**Drosophila melanogaster Prx6a (1-Cys peroxiredoxin)**

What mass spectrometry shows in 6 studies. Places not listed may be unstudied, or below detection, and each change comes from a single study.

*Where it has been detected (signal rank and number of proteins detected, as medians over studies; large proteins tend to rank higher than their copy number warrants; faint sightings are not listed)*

* testis — no. 720 of 5700 (1 study)
* prepupa — no. 970 of 6900 (1 study)
* S2 cells (Drosophila melanogaster with Cricket paralysis virus) — no. 520 of 1400 (1 study)
* S2 cells — no. 520 of 1400 (1 study)
* embryo — no. 600 of 1600 (1 study)
* larva — no. 1100 of 5100 (2 studies, 900 to 1200)
* head — no. 2400 of 5300 (1 study)